# SM 33:1

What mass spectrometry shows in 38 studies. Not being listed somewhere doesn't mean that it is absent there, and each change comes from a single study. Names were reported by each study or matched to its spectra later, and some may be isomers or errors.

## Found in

blood plasma (Homo sapiens) — 9 studies
blood serum (Homo sapiens) — 4 studies
retina (Mus musculus) — 3 studies
sciatic nerve (Mus musculus) — 3 studies
blood plasma (Mus musculus) — 3 studies
Huh-7 Lok cells (Homo sapiens) — 2 studies
kidney (Mus musculus) — 2 studies
liver (Mus musculus) — 2 studies
lung airways (Mus musculus) — 2 studies
right ventricle (Ovis aries) — 2 studies
eggs (Aedes albopictus) — 1 study
Huh7 cells (Homo sapiens) — 1 study
subcutaneous adipose tissue (Homo sapiens) — 1 study
pancreatic cyst fluid (Homo sapiens) — 1 study
skeletal muscle (Homo sapiens) — 1 study
muscle (Homo sapiens) — 1 study
umbilical cord blood plasma (Homo sapiens) — 1 study
cord blood plasma (Homo sapiens) — 1 study
Hep3B cells (Homo sapiens) — 1 study
A549 cells (Homo sapiens) — 1 study
dorsal root ganglion (Mus musculus) — 1 study
macrophages (Mus musculus) — 1 study
skeletal muscle (Mus musculus) — 1 study
blood plasma (Rattus norvegicus) — 1 study
supraspinatus muscle (Rattus norvegicus) — 1 study
distal colon (Rattus norvegicus) — 1 study
colon (Rattus norvegicus) — 1 study
intestinal neoplasm (Rattus norvegicus) — 1 study

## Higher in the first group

high-fat diet vs control diet, at 16 weeks, in blood plasma of male C57BL/6 mice: 1.8× (n=10)
high-fat diet vs control diet, at 24 weeks, in blood plasma of male C57BL/6 mice: 2.1× (n=8)

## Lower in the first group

diet reversal to 10% fat vs continued high-fat diet, at 24 weeks, in blood plasma of male C57BL/6 mice: 2× (n=8)
diet reversal to 10% fat vs continued high-fat diet, both with streptozotocin, at 24 weeks, in blood plasma of male C57BL/6 mice: 1.9× (n=9)